thyX – Flavin-dependent thymidylate synthase in Clostridioides difficile

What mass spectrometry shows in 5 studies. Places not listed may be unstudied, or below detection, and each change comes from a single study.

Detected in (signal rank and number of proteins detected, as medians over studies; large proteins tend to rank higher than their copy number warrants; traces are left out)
cultured cells (Clostridioides difficile with Agathobacter rectalis): #110 of 1700 (1 study)
cultured cells: #350 of 1600 (3 studies, 170 to 480)

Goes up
co-culture with Bifidobacterium longum (separated by transwell membrane, 10 h) vs monoculture [Clostridioides difficile ATCC 9689 cells grown in RCM medium in a transwell bottom chamber]: 1.6x (n=4)
co-culture with Agathobacter rectalis vs mono-culture [Clostridioides difficile 630 grown anaerobically in mGAM medium]: 1.8x (n=4)

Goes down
spores vs vegetative cells [spores of Clostridioides difficile 630 vs vegetative cells of Clostridioides difficile 630 grown in culture]: 1.5x (n=3)